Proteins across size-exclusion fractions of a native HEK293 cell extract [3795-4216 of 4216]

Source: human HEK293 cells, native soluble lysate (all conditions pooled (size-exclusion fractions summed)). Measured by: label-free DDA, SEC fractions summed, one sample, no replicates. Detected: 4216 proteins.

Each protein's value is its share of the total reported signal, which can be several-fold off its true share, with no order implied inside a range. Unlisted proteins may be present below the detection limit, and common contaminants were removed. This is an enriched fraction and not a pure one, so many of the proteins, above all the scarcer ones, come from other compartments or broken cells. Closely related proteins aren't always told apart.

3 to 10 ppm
symbol	protein	annotated in
ARID3A	AT-rich interactive domain-containing protein 3A	nucleus and cytoplasm
ARMC10	Armadillo repeat-containing protein 10	endoplasmic reticulum and mitochondrion
CENPH	Centromere protein H	nucleus and chromosome
COMMD8	COMM domain-containing protein 8	cytoplasm and nucleus
JUP	Junction plakoglobin	cell junction and adherens junction
LIN28B	Protein lin-28 homolog B	nucleus and nucleolus
MALSU1	Mitochondrial assembly of ribosomal large subunit protein 1	mitochondrion
MOB3A	MOB kinase activator 3A	
MRPL42	Large ribosomal subunit protein mL42	mitochondrion
NT5DC3	5'-nucleotidase domain-containing protein 3	
PARN	Poly(A)-specific ribonuclease PARN	nucleus and cytoplasm
PBX2	Pre-B-cell leukemia transcription factor 2	nucleus
PDSS2	All trans-polyprenyl-diphosphate synthase PDSS2	mitochondrion
PRMT6	Protein arginine N-methyltransferase 6	nucleus
RING1/RNF2	E3 ubiquitin-protein ligase RING1	nucleus
SPAG5	Sperm-associated antigen 5	cytoplasm and cytoskeleton
XAB2	Pre-mRNA-splicing factor SYF1	nucleus

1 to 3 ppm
gene name	name	annotated in
AAGAB	Alpha- and gamma-adaptin-binding protein p34	cytoplasm and cytosol
ABCB1	ATP-dependent translocase ABCB1	cell membrane and apical cell membrane
ABCF2	ATP-binding cassette sub-family F member 2	
ABCF3	ATP-binding cassette sub-family F member 3	
ABR	Active breakpoint cluster region-related protein	cell projection and dendritic spine
ACAD11	Acyl-CoA dehydrogenase family member 11	peroxisome and mitochondrion
AFG2A	ATPase family gene 2 protein homolog A	cytoplasm and mitochondrion
AGAP3	Arf-GAP with GTPase, ANK repeat and PH domain-containing protein 3	cytoplasm
AHCYL2	Adenosylhomocysteinase 3	cytoplasm and microsome
AMD1	S-adenosylmethionine decarboxylase proenzyme	
ANAPC10	Anaphase-promoting complex subunit 10	
ANAPC4	Anaphase-promoting complex subunit 4	nucleus
ANAPC5	Anaphase-promoting complex subunit 5	nucleus and cytoplasm
ANKRD16	Ankyrin repeat domain-containing protein 16	cytoplasm and nucleus
ANKRD17	Ankyrin repeat domain-containing protein 17	cytoplasm and nucleus
ANKRD28	Serine/threonine-protein phosphatase 6 regulatory ankyrin repeat subunit A	nucleus and nucleoplasm
ARHGAP18	Rho GTPase-activating protein 18	cytoplasm
ARL15	ADP-ribosylation factor-like protein 15	
ARL6	ADP-ribosylation factor-like protein 6	cell projection and cilium membrane
ARMC9	LisH domain-containing protein ARMC9	cytoplasm and cytoskeleton
ARSA	Arylsulfatase A	endoplasmic reticulum and lysosome
ASB6	Ankyrin repeat and SOCS box protein 6	cytoplasm
ASCC3	Activating signal cointegrator 1 complex subunit 3	nucleus and cytoplasm
ASF1A	Histone chaperone ASF1A	nucleus and chromosome
ATE1	Arginyl-tRNA--protein transferase 1	nucleus and cytoplasm
ATP11C	Phospholipid-transporting ATPase IG	cell membrane and endoplasmic reticulum
ATP6V0A2	V-type proton ATPase 116 kDa subunit a 2	cell membrane and endosome membrane
AZGP1	Zinc-alpha-2-glycoprotein	secreted
B3GALT6	Beta-1,3-galactosyltransferase 6	Golgi
BAG5	BAG family molecular chaperone regulator 5	
BOLA1	BolA-like protein 1	mitochondrion
BPIFB1	BPI fold-containing family B member 1	secreted
BUD31	Protein BUD31 homolog	nucleus
C19orf12	Protein C19orf12	mitochondrion and endoplasmic reticulum
C1orf50	Uncharacterized protein C1orf50	
C7orf25	UPF0415 protein C7orf25	
CALCOCO1	Calcium-binding and coiled-coil domain-containing protein 1	cytoplasm and nucleus
CALCOCO2	Calcium-binding and coiled-coil domain-containing protein 2	cytoplasm and perinuclear region
CAMK4	Calcium/calmodulin-dependent protein kinase type IV	cytoplasm and nucleus
CAMKK2	Calcium/calmodulin-dependent protein kinase kinase 2	nucleus and cytoplasm
CANT1	Soluble calcium-activated nucleotidase 1	endoplasmic reticulum and Golgi
CARNMT1	Carnosine N-methyltransferase	cytoplasm and cytosol
CASZ1	Zinc finger protein castor homolog 1	nucleus
CCDC117	Coiled-coil domain-containing protein 117	cytoplasm and cytoskeleton
CCDC50	Coiled-coil domain-containing protein 50	cytoplasm
CCDC88A	Girdin	cell membrane and cytoplasm
CCNA2/CCNA1	Cyclin-A2	nucleus and cytoplasm
CCNB2	G2/mitotic-specific cyclin-B2	
CD59	CD59 glycoprotein	cell membrane and secreted
CEP250	Centrosome-associated protein CEP250	cytoplasm and perinuclear region
CLASP2	CLIP-associating protein 2	cytoplasm and cytoskeleton
CMTM6	CKLF-like MARVEL transmembrane domain-containing protein 6	cell membrane and early endosome membrane
CNOT11	CCR4-NOT transcription complex subunit 11	cytoplasm and nucleus
CNOT6L/CNOT6	CCR4-NOT transcription complex subunit 6-like	cytoplasm and nucleus
COMMD4	COMM domain-containing protein 4	cytoplasm and nucleus
COMMD5	COMM domain-containing protein 5	cytoplasm and nucleus
CORO1A	Coronin-1A	cytoplasm and cytoskeleton
CREB1/ATF1	Cyclic AMP-responsive element-binding protein 1	nucleus
CROT	Peroxisomal carnitine O-octanoyltransferase	peroxisome
DAXX	Death domain-associated protein 6	cytoplasm and nucleus
DCLK1	Serine/threonine-protein kinase DCLK1	
DDA1	DET1- and DDB1-associated protein 1	
DDX19B	ATP-dependent RNA helicase DDX19B	cytoplasm and nucleus
DDX31	ATP-dependent DNA helicase DDX31	nucleus and nucleolus
DHX38	Pre-mRNA-splicing factor ATP-dependent RNA helicase PRP16	nucleus
DHX57	Putative ATP-dependent RNA helicase DHX57	
DMAC2L	ATP synthase subunit s, mitochondrial	mitochondrion
DNAAF10	Dynein axonemal assembly factor 10	dynein axonemal particle
DNAJA4	DnaJ homolog subfamily A member 4	membrane
DNAJC21	DnaJ homolog subfamily C member 21	cytoplasm and nucleus
DOP1B	Protein DOP1B	early endosome membrane and Golgi
DPH7	Diphthine methyltransferase	
DRG1	Developmentally-regulated GTP-binding protein 1	nucleus and cytoplasm
EAPP	E2F-associated phosphoprotein	cytoplasm and nucleus
EDEM3	ER degradation-enhancing alpha-mannosidase-like protein 3	endoplasmic reticulum
EHHADH	Peroxisomal bifunctional enzyme	peroxisome
ENOSF1	Mitochondrial enolase superfamily member 1	mitochondrion
ENPEP	Glutamyl aminopeptidase	cell membrane
ERAL1	GTPase Era, mitochondrial	mitochondrion
FAM118B	Protein FAM118B	nucleus and cajal body
FHL3	Four and a half LIM domains protein 3	nucleus and cytoplasm
FLYWCH2	FLYWCH family member 2	
FNTB	Protein farnesyltransferase subunit beta	
GAB1	GRB2-associated-binding protein 1	
GAN	Gigaxonin	cytoplasm and cytoskeleton
GBA1	Lysosomal acid glucosylceramidase	lysosome
GLB1L2	Beta-galactosidase-1-like protein 2	secreted
GLT8D1	Glycosyltransferase 8 domain-containing protein 1	membrane
GM2A	Ganglioside GM2 activator	lysosome
GPR180	Integral membrane protein GPR180	membrane
H1-0	Histone H1.0	nucleus and chromosome
HAUS5	HAUS augmin-like complex subunit 5	cytoplasm and cytoskeleton
HMG20A	High mobility group protein 20A	nucleus
HSF1	Heat shock factor protein 1	nucleus and cytoplasm
HTATIP2	Protein HTATIP2	cytoplasm
IGFBP2	Insulin-like growth factor-binding protein 2	secreted
INPP1	Inositol polyphosphate 1-phosphatase	
INPP5B	Type II inositol 1,4,5-trisphosphate 5-phosphatase	cytoplasm and cytosol
INTS3	Integrator complex subunit 3	nucleus and cytoplasm
IREB2	Iron-responsive element-binding protein 2	cytoplasm
IRF2BPL	Probable E3 ubiquitin-protein ligase IRF2BPL	nucleus
ISCA2	Iron-sulfur cluster assembly 2 homolog, mitochondrial	mitochondrion
ISY1	Pre-mRNA-splicing factor ISY1 homolog	nucleus
ITPR1	Inositol 1,4,5-trisphosphate-gated calcium channel ITPR1	endoplasmic reticulum and cytoplasmic vesicle
JAKMIP1	Janus kinase and microtubule-interacting protein 1	cytoplasm and cytoskeleton
KBTBD6	Kelch repeat and BTB domain-containing protein 6	cytoplasm and nucleus
KCTD3	BTB/POZ domain-containing protein KCTD3	cell membrane
KDM4A	Lysine-specific demethylase 4A	nucleus
KIF3B/KIF3C	Kinesin-like protein KIF3B	cytoplasm and cytoskeleton
KIF5A	Kinesin heavy chain isoform 5A	cytoplasm and perinuclear region
KIFAP3	Kinesin-associated protein 3	
KIN	DNA/RNA-binding protein KIN17	nucleus and cytoplasm
L3HYPDH	Trans-3-hydroxy-L-proline dehydratase	
LARP4	La-related protein 4	cytoplasm and stress granule
LARP4B	La-related protein 4B	cytoplasm and cytosol
LIMD1	LIM domain-containing protein 1	cytoplasm and nucleus
LIN7A	Protein lin-7 homolog A	cell membrane and basolateral cell membrane
LRRC8A	Volume-regulated anion channel subunit LRRC8A	cell membrane and lysosome
LRSAM1	E3 ubiquitin-protein ligase LRSAM1	cytoplasm
LSM14A	Protein LSM14 homolog A	cytoplasm and p-body
MAD2L1BP	MAD2L1-binding protein	nucleus and cytoplasm
MAF1	Repressor of RNA polymerase III transcription MAF1 homolog	nucleus and cytoplasm
MAP3K7	Mitogen-activated protein kinase kinase kinase 7	cytoplasm and cell membrane
MAP7D1	MAP7 domain-containing protein 1	cytoplasm and cytoskeleton
MCEE	Methylmalonyl-CoA epimerase, mitochondrial	mitochondrion
MDC1	Mediator of DNA damage checkpoint protein 1	nucleus and chromosome
MDP1	Magnesium-dependent phosphatase 1	
MEA1	Male-enhanced antigen 1	
MED14	Mediator of RNA polymerase II transcription subunit 14	nucleus
MED16	Mediator of RNA polymerase II transcription subunit 16	nucleus
MED17	Mediator of RNA polymerase II transcription subunit 17	nucleus
MED24	Mediator of RNA polymerase II transcription subunit 24	nucleus
MED29	Mediator of RNA polymerase II transcription subunit 29	nucleus
MED30	Mediator of RNA polymerase II transcription subunit 30	nucleus
Mgu	Uroporphyrinogen-III synthase	cytoplasm and cytosol
MIER1	Mesoderm induction early response protein 1	nucleus and cytoplasm
MIS12	Protein MIS12 homolog	chromosome and centromere
MIS18A	Protein Mis18-alpha	nucleus and chromosome
MLF2	Myeloid leukemia factor 2	cytoplasm and nucleus
MNAT1	CDK-activating kinase assembly factor MAT1	nucleus
MND1	Meiotic nuclear division protein 1 homolog	nucleus
MOCS1	Molybdenum cofactor biosynthesis protein 1	
MON1B	Vacuolar fusion protein MON1 homolog B	
MRPL51	Large ribosomal subunit protein mL51	mitochondrion
MSTO1	Protein misato homolog 1	mitochondrion and cytoplasm
MTARC2	Mitochondrial amidoxime reducing component 2	mitochondrion and peroxisome
MTO1	5-taurinomethyluridine-[tRNA] synthase subunit MTO1, mitochondrial	mitochondrion
MTX3	Metaxin-3	mitochondrion
N4BP1	NEDD4-binding protein 1	cytoplasm and cytosol
NAA30	N-alpha-acetyltransferase 30	cytoplasm and nucleus
NADK	NAD kinase	
NADSYN1	Glutamine-dependent NAD(+) synthetase	
NAGLU	Alpha-N-acetylglucosaminidase	lysosome
NANP	N-acylneuraminate-9-phosphatase	
NAT1	Arylamine N-acetyltransferase 1	cytoplasm
NCS1	Neuronal calcium sensor 1	Golgi and postsynaptic density
NEBL	Nebulette	cytoplasm
NIP7	60S ribosome subunit biogenesis protein NIP7 homolog	nucleus and nucleolus
NKIRAS2	NF-kappa-B inhibitor-interacting Ras-like protein 2	cytoplasm
NOM1	Nucleolar MIF4G domain-containing protein 1	nucleus and nucleolus
NOP14	Nucleolar protein 14	nucleus and nucleolus
NQO1	NAD(P)H dehydrogenase [quinone] 1	cytoplasm and cytosol
NRDE2	Nuclear exosome regulator NRDE2	nucleus and nucleolus
NRF1	Nuclear respiratory factor 1	nucleus
NUBPL	Iron-sulfur cluster transfer protein NUBPL	mitochondrion
NUP160	Nuclear pore complex protein Nup160	nucleus and nuclear pore complex
ORC2	Origin recognition complex subunit 2	nucleus
OS9	Protein OS-9	endoplasmic reticulum
OSBPL1A	Oxysterol-binding protein-related protein 1	late endosome
OSBPL2	Oxysterol-binding protein-related protein 2	cytoplasm and cytosol
OTUD5	OTU domain-containing protein 5	nucleus
OXSM	3-oxoacyl-[acyl-carrier-protein] synthase, mitochondrial	mitochondrion
PACC1	Proton-activated chloride channel	cell membrane
PAIP2	Polyadenylate-binding protein-interacting protein 2	cytoplasm
PALS1	Protein PALS1	Golgi and cell membrane
PARVA	Alpha-parvin	cell junction and focal adhesion
PAXIP1	PAX-interacting protein 1	nucleus and chromosome
PDE6D	Retinal rod rhodopsin-sensitive cGMP 3',5'-cyclic phosphodiesterase subunit delta	cytoplasm and cytosol
PDK2	[Pyruvate dehydrogenase (acetyl-transferring)] kinase isozyme 2, mitochondrial	mitochondrion
PDPK2P/PDPK1	Putative 3-phosphoinositide-dependent protein kinase 2	cytoplasm and membrane
PES1	Pescadillo homolog	nucleus and nucleolus
PEX1	Peroxisomal ATPase PEX1	cytoplasm and cytosol
PEX7	Peroxisomal targeting signal 2 receptor	cytoplasm and cytosol
PHKA1	Phosphorylase b kinase regulatory subunit alpha, skeletal muscle isoform	cell membrane
PHKA2	Phosphorylase b kinase regulatory subunit alpha, liver isoform	cell membrane
PI4KB	Phosphatidylinositol 4-kinase beta	endomembrane system and mitochondrion
PIK3R4	Phosphoinositide 3-kinase regulatory subunit 4	late endosome and cytoplasmic vesicle
PIP4K2B	Phosphatidylinositol 5-phosphate 4-kinase type-2 beta	endoplasmic reticulum and cell membrane
PLCG2	1-phosphatidylinositol 4,5-bisphosphate phosphodiesterase gamma-2	membrane raft
PLEKHF2	Pleckstrin homology domain-containing family F member 2	early endosome membrane and endoplasmic reticulum
POLR3D	DNA-directed RNA polymerase III subunit RPC4	nucleus
POP4	Ribonuclease P protein subunit p29	nucleus and nucleolus
POP7	Ribonuclease P protein subunit p20	nucleus and nucleolus
POU2F3/POU2F2/POU2F1	POU domain, class 2, transcription factor 3	nucleus
PPM1B	Protein phosphatase 1B	cytoplasm and cytosol
PPM1E	Protein phosphatase 1E	nucleus and cytoplasm
PPOX	Protoporphyrinogen oxidase	mitochondrion
PPP2R5A	Serine/threonine-protein phosphatase 2A 56 kDa regulatory subunit alpha isoform	cytoplasm and nucleus
PPP2R5C	Serine/threonine-protein phosphatase 2A 56 kDa regulatory subunit gamma isoform	nucleus and chromosome
PPP2R5E	Serine/threonine-protein phosphatase 2A 56 kDa regulatory subunit epsilon isoform	cytoplasm
PPP4R1	Serine/threonine-protein phosphatase 4 regulatory subunit 1	
PPP4R3B	Serine/threonine-protein phosphatase 4 regulatory subunit 3B	cytoplasm and cytoskeleton
PRPF18	Pre-mRNA-splicing factor 18	nucleus
PRPF31	U4/U6 small nuclear ribonucleoprotein Prp31	nucleus and cajal body
PRXL2B	Prostamide/prostaglandin F synthase	cytoplasm and cytosol
PSEN1/PSEN2	Presenilin-1	endoplasmic reticulum and Golgi
PTAR1	Protein prenyltransferase alpha subunit repeat-containing protein 1	
PTDSS1	Phosphatidylserine synthase 1	endoplasmic reticulum
PTPRG	Receptor-type tyrosine-protein phosphatase gamma	membrane
PTS	6-pyruvoyl tetrahydrobiopterin synthase	
PYROXD1	Pyridine nucleotide-disulfide oxidoreductase domain-containing protein 1	nucleus and cytoplasm
RAB3D	Ras-related protein Rab-3D	cell membrane
RAD18	E3 ubiquitin-protein ligase RAD18	nucleus and cytoplasm
RAD51AP1	RAD51-associated protein 1	chromosome and nucleus
RALGAPA2	Ral GTPase-activating protein subunit alpha-2	cytoplasm
RASSF2	Ras association domain-containing protein 2	nucleus and cytoplasm
RBIS	Ribosomal biogenesis factor	nucleus and nucleolus
RBM22	Pre-mRNA-splicing factor RBM22	nucleus and cytoplasm
RBSN	Rabenosyn-5	cell membrane and early endosome membrane
RCHY1	RING finger and CHY zinc finger domain-containing protein 1	nucleus and cytoplasm
REL	Proto-oncogene c-Rel	nucleus
REV3L	DNA polymerase zeta catalytic subunit	nucleus
RIOK1	Serine/threonine-protein kinase RIO1	cytoplasm and cytosol
RIOX1	Ribosomal oxygenase 1	nucleus and nucleolus
RNF126	E3 ubiquitin-protein ligase RNF126	cytoplasm and nucleus
RNF214	RING finger protein 214	
RPS6KA5	Ribosomal protein S6 kinase alpha-5	nucleus and cytoplasm
RPTOR	Regulatory-associated protein of mTOR	lysosome and cytoplasm
SAMD4B	Protein Smaug homolog 2	cytoplasm and nucleus
SAP130	Histone deacetylase complex subunit SAP130	nucleus
SATB1/SATB2	DNA-binding protein SATB1	nucleus and pml body
SCYL1	N-terminal kinase-like protein	cytoplasm and cytoskeleton
SDAD1	Protein SDA1 homolog	nucleus and nucleolus
SDF2	Stromal cell-derived factor 2	secreted
SEC14L2	SEC14-like protein 2	cytoplasm and nucleus
SGK3	Serine/threonine-protein kinase Sgk3	cytoplasmic vesicle and early endosome
SGPL1	Sphingosine-1-phosphate lyase 1	endoplasmic reticulum
SH2D4A	SH2 domain-containing protein 4A	cytoplasm
SH3KBP1	SH3 domain-containing kinase-binding protein 1	cytoplasm and cytoskeleton
SHKBP1	SH3KBP1-binding protein 1	lysosome
SIAE	Sialate O-acetylesterase	lysosome and cytoplasm
SIRT3	NAD-dependent protein deacetylase sirtuin-3, mitochondrial	mitochondrion
SLAIN2	SLAIN motif-containing protein 2	cytoplasm and cytoskeleton
SLC25A19	Mitochondrial thiamine pyrophosphate carrier	mitochondrion
SLC39A6	Zinc transporter ZIP6	cell membrane and cell projection
SLC9A6	Sodium/hydrogen exchanger 6	endosome membrane and recycling endosome membrane
SMAD5/SMAD1	Mothers against decapentaplegic homolog 5	cytoplasm and nucleus
SMARCA2	SWI/SNF-related matrix-associated actin-dependent regulator of chromatin subfamily A member 2	nucleus
SMG9	Nonsense-mediated mRNA decay factor SMG9	
SMIM20	Small integral membrane protein 20	mitochondrion and secreted
SMUG1	Single-strand selective monofunctional uracil DNA glycosylase	nucleus
SNRNP40	U5 small nuclear ribonucleoprotein 40 kDa protein	nucleus
SNX30	Sorting nexin-30	early endosome membrane
SOWAHC	Ankyrin repeat domain-containing protein SOWAHC	
SPG21	Maspardin	cytoplasm and cytosol
SPINT2	Kunitz-type protease inhibitor 2	cell membrane and cytoplasm
SPRYD7	SPRY domain-containing protein 7	
SRPK2	SRSF protein kinase 2	cytoplasm and nucleus
STARD7	StAR-related lipid transfer protein 7, mitochondrial	mitochondrion
STK10	Serine/threonine-protein kinase 10	cell membrane
STK3	Serine/threonine-protein kinase 3	cytoplasm and nucleus
STK38	Serine/threonine-protein kinase 38	nucleus and cytoplasm
STRIP1	Striatin-interacting protein 1	cytoplasm
SUZ12	Polycomb protein SUZ12	nucleus
TAF5	Transcription initiation factor TFIID subunit 5	nucleus
TAP1	Antigen peptide transporter 1	endoplasmic reticulum
TARS3	Threonine--tRNA ligase 2, cytoplasmic	cytoplasm and nucleus
TATDN3	Deoxyribonuclease TATDN3	nucleus
TBCEL	Tubulin-specific chaperone cofactor E-like protein	cytoplasm and cytoskeleton
TBPL1	TATA box-binding protein-like 1	cytoplasm and nucleus
TCAF1	TRPM8 channel-associated factor 1	cell membrane
TDP1	Tyrosyl-DNA phosphodiesterase 1	nucleus and cytoplasm
TERF2	Telomeric repeat-binding factor 2	nucleus and chromosome
THOC6	THO complex subunit 6	nucleus
THTPA	Thiamine-triphosphatase	cytoplasm
TIMM21	Mitochondrial import inner membrane translocase subunit Tim21	mitochondrion
TJAP1	Tight junction-associated protein 1	Golgi and cell junction
TJP1	Tight junction protein 1	cell membrane and cell junction
TLK1	Serine/threonine-protein kinase tousled-like 1	nucleus
TMEM106B	Transmembrane protein 106B	late endosome membrane and lysosome
TMEM263	Transmembrane protein 263	membrane
TOM1	Target of Myb1 membrane trafficking protein	cytoplasm and endosome membrane
TP53BP2	Apoptosis-stimulating of p53 protein 2	cytoplasm and perinuclear region
TPD52L1	Tumor protein D53	
TRAPPC1	Trafficking protein particle complex subunit 1	Golgi and endoplasmic reticulum
TRAPPC12	Trafficking protein particle complex subunit 12	endoplasmic reticulum and nucleus
TRIAP1	TP53-regulated inhibitor of apoptosis 1	mitochondrion
TRIM26	Tripartite motif-containing protein 26	cytoplasm and nucleus
TRIM9	E3 ubiquitin-protein ligase TRIM9	cytoplasm and cell projection
TRMT61A	tRNA (adenine(58)-N(1))-methyltransferase catalytic subunit TRMT61A	nucleus
TTC13	Tetratricopeptide repeat protein 13	
TTC38	Tetratricopeptide repeat protein 38	
TTC5	Tetratricopeptide repeat protein 5	nucleus and cytoplasm
UBE2Q1/UBE2Q2	Ubiquitin-conjugating enzyme E2 Q1	nucleus and cell projection
UBL5	Ubiquitin-like protein 5	cytoplasm and nucleus
UCK1	Uridine-cytidine kinase 1	
UEVLD	Ubiquitin-conjugating enzyme E2 variant 3	
UXT	Protein UXT	cytoplasm and nucleus
VARS2	Valine--tRNA ligase, mitochondrial	mitochondrion
VPS13A	Intermembrane lipid transfer protein VPS13A	mitochondrion and endoplasmic reticulum
VPS26C	Vacuolar protein sorting-associated protein 26C	endosome
VPS33B	Vacuolar protein sorting-associated protein 33B	late endosome membrane and lysosome
VPS51	Vacuolar protein sorting-associated protein 51 homolog	Golgi and recycling endosome
VPS53	Vacuolar protein sorting-associated protein 53 homolog	Golgi and endosome membrane
VTI1B	Vesicle transport through interaction with t-SNAREs homolog 1B	early endosome membrane and late endosome membrane
WDR13	WD repeat-containing protein 13	nucleus
WDR37	WD repeat-containing protein 37	cytoplasm and nucleus
WDR41	WD repeat-containing protein 41	cytoplasm
WDR45	WD repeat domain phosphoinositide-interacting protein 4	preautophagosomal structure and cytoplasm
XRCC3	DNA repair protein XRCC3	nucleus and cytoplasm
ZFAND1	AN1-type zinc finger protein 1	cytoplasm and stress granule
ZFYVE21	Zinc finger FYVE domain-containing protein 21	cell junction and focal adhesion
ZNF143	Zinc finger protein 143	nucleus
ZNF316	Zinc finger protein 316	nucleus
ZNF579	Zinc finger protein 579	nucleus
ZNF703	Zinc finger protein 703	nucleus and cytoplasm
ZNG1A/ZNG1B/ZNG1E/…	Zinc-regulated GTPase metalloprotein activator 1A	nucleus
ZSWIM8	Zinc finger SWIM domain-containing protein 8	cytoplasm and cytosol

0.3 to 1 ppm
gene name	protein	annotated in
ABCB6	ATP-binding cassette sub-family B member 6	cell membrane and mitochondrion
ACAD8	Isobutyryl-CoA dehydrogenase, mitochondrial	mitochondrion
ADAT2	tRNA-specific adenosine deaminase 2	
ALAD	Delta-aminolevulinic acid dehydratase	cytoplasm and cytosol
ALKBH7	Alpha-ketoglutarate-dependent dioxygenase alkB homolog 7, mitochondrial	mitochondrion
AMN1	Protein AMN1 homolog	
ARFIP2	Arfaptin-2	Golgi
BICD1	Protein bicaudal D homolog 1	Golgi
BRAT1	Integrator complex assembly factor BRAT1	nucleus and cytoplasm
C3orf38	Uncharacterized protein C3orf38	
CAPG	Macrophage-capping protein	nucleus and cytoplasm
CDK16/CDK17	Cyclin-dependent kinase 16	cytoplasm and cytoplasmic vesicle
CDKN2C	Cyclin-dependent kinase 4 inhibitor C	
CPLX1	Complexin-1	cytoplasm and cytosol
DDX27	Probable ATP-dependent RNA helicase DDX27	nucleus and nucleolus
DENND4C	DENN domain-containing protein 4C	cytoplasmic vesicle membrane and cell membrane
DHX29	ATP-dependent RNA helicase DHX29	cytoplasm
DIP2A	Disco-interacting protein 2 homolog A	cell membrane and mitochondrion
DOCK9	Dedicator of cytokinesis protein 9	endomembrane system
DYM	Dymeclin	cytoplasm and Golgi
EEFSEC	Selenocysteine-specific elongation factor	cytoplasm and nucleus
EHBP1	EH domain-binding protein 1	cytoplasm and membrane
ELOA	Elongin-A	nucleus
EP300/CREBBP	Histone acetyltransferase p300	cytoplasm and nucleus
EPM2AIP1	EPM2A-interacting protein 1	endoplasmic reticulum
ESRP2	Epithelial splicing regulatory protein 2	nucleus
FAM241B	Protein FAM241B	membrane
FBN2	Fibrillin-2	secreted and extracellular space
FEM1B	Protein fem-1 homolog B	cytoplasm and nucleus
FGFR1OP2	FGFR1 oncogene partner 2	cytoplasm
FLOT1	Flotillin-1	cell membrane and endosome
FUT11	GDP-fucose protein O-fucosyltransferase 4	endoplasmic reticulum
GMPR	GMP reductase 1	
GNAQ	Guanine nucleotide-binding protein G(q) subunit alpha	cell membrane and Golgi
HSPB1	Heat shock protein beta-1	cytoplasm and nucleus
KIF20B	Kinesin-like protein KIF20B	nucleus and cytoplasm
KNSTRN	Small kinetochore-associated protein	nucleus and chromosome
MAPDA	N6-Methyl-AMP deaminase	
MIF4GD	MIF4G domain-containing protein	cytoplasm and nucleus
MITD1	MIT domain-containing protein 1	late endosome membrane and midbody
MNX1	Motor neuron and pancreas homeobox protein 1	nucleus
NDUFAF5	Arginine-hydroxylase NDUFAF5, mitochondrial	mitochondrion
NEMF	Ribosome quality control complex subunit NEMF	cytoplasm and cytosol
NOC3L	Nucleolar complex protein 3 homolog	nucleus and nucleolus
PAAF1	Proteasomal ATPase-associated factor 1	
PCM1	Pericentriolar material 1 protein	cytoplasm and cytoskeleton
PHYH	Phytanoyl-CoA dioxygenase, peroxisomal	peroxisome
PHYHD1	Phytanoyl-CoA dioxygenase domain-containing protein 1	
POLR3G	DNA-directed RNA polymerase III subunit RPC7	nucleus and cytoplasm
PON2	Serum paraoxonase/arylesterase 2	membrane
PPIP5K2	Inositol hexakisphosphate and diphosphoinositol-pentakisphosphate kinase 2	cytoplasm and cytosol
PPP3R1	Calcineurin subunit B type 1	cytoplasm and cytosol
PRKD1/PRKD3	Serine/threonine-protein kinase D1	cytoplasm and cell membrane
PUS7L	Pseudouridylate synthase PUS7L	
PXMP2	Peroxisomal membrane protein 2	peroxisome
RAB39A	Ras-related protein Rab-39A	cell membrane and cytoplasmic vesicle
RASA1	Ras GTPase-activating protein 1	cytoplasm
RDH13	Retinol dehydrogenase 13	mitochondrion
RNF220	E3 ubiquitin-protein ligase RNF220	cytoplasm and nucleus
RPL7L1	Ribosomal protein uL30-like	
SCGB1D2	Secretoglobin family 1D member 2	secreted
SELENOF	Selenoprotein F	endoplasmic reticulum
SH3PXD2B	SH3 and PX domain-containing protein 2B	cytoplasm and cell projection
SLC25A17	Peroxisomal membrane protein PMP34	cytoplasm and peroxisome
SMG8	Nonsense-mediated mRNA decay factor SMG8	
SMPD4	Sphingomyelin phosphodiesterase 4	endoplasmic reticulum and Golgi
SPTB	Spectrin beta chain, erythrocytic	cytoplasm and cytoskeleton
SRR	Serine racemase	
TBC1D24	TBC1 domain family member 24	cell membrane and cytoplasm
TPPP3	Tubulin polymerization-promoting protein family member 3	cytoplasm and cytoskeleton
UBE3C	Ubiquitin-protein ligase E3C	
UNK	RING finger protein unkempt homolog	cytoplasm
WDR54	WD repeat-containing protein 54	vesicle and cytoplasm
ZNF830	Zinc finger protein 830	nucleus and chromosome
ZYG11B	Protein zyg-11 homolog B	cytoplasm
ZZEF1	Zinc finger ZZ-type and EF-hand domain-containing protein 1	

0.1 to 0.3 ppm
gene	protein	annotated in
ABHD16A	Phosphatidylserine lipase ABHD16A	membrane
HELB	DNA helicase B	nucleus and cytoplasm
HGH1	Protein HGH1 homolog	
KCTD5	BTB/POZ domain-containing protein KCTD5	cytoplasm and cytosol
NCOA6	Nuclear receptor coactivator 6	nucleus
NHLRC3	NHL repeat-containing protein 3	secreted
PPP3CB	Serine/threonine-protein phosphatase 2B catalytic subunit beta isoform	cytoplasm
RB1	Retinoblastoma-associated protein	nucleus and cytoplasm
RTN4IP1	NAD(P)H oxidoreductase RTN4IP1, mitochondrial	mitochondrion
TEX10	Testis-expressed protein 10	nucleus and nucleoplasm
XPO4	Exportin-4	cytoplasm and nucleus